## Rig1 (RNA helicase), Rattus norvegicus [D4ADT5]

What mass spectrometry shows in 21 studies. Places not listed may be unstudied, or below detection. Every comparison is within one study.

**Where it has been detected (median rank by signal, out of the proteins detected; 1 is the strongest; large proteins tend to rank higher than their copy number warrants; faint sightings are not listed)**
liver; no. 1200 of 3600 (6 studies, 270 to 1400)
NR8383 cells; no. 1500 of 6000 (1 study)
lung; no. 1900 of 7600 (2 studies, 1600 to 2200)
heart; no. 1800 of 5500 (2 studies, 320 to 3200)
kidney; no. 2500 of 7300 (3 studies, 2200 to 3300)
primary hepatocytes; no. 1500 of 2200 (1 study)
glomerulus; no. 2600 of 6200 (1 study)
prostate; no. 2200 of 3900 (1 study)
kidney tubules; no. 3100 of 5900 (1 study)
cultured neuronal cells; no. 3700 of 6300 (1 study)
INS-1E cells; no. 4900 of 10000 (1 study)
spinal cord; no. 4100 of 6700 (2 studies, 3600 to 4500)

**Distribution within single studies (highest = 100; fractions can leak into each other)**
lung 100, kidney 53, testis 7
fractions of INS-1E cells: cytoplasm 100, whole 24, membranes 3

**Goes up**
NHE6 knockout vs wild type [hippocampus of young (1.5-month-old) male rats]: 1.3× (n=7)
NHE6 knockout vs wild type [hippocampus of 8.5-month-old male rats]: 1.5× (n=7)

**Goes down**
angiotumoroid (tumor cells plus microvascular fragments) vs tumor cell spheroid [angiotumoroids of primary rat breast tumor cells co-cultured with adipose-derived microvascular fragments in low-attachment culture vs spheroids of primary rat breast tumor cells grown in low-attachment culture]: 1.8× (n=4)
spontaneously hypertensive vs Wistar Kyoto rats, both 30 weeks old [frontal cortex of 30-week-old rats]: 1.5× (n=4)

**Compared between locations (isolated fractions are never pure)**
cytoplasm vs total lysate [Rattus norvegicus INS-1E cells]: 2.9× higher (n=3)
membrane fraction vs total lysate [Rattus norvegicus INS-1E cells]: 7.9× lower (n=3)
kidney vs liver [Rattus norvegicus]: 2.7× lower (n=3)
lung vs kidney [Rattus norvegicus]: 1.8× higher (n=4)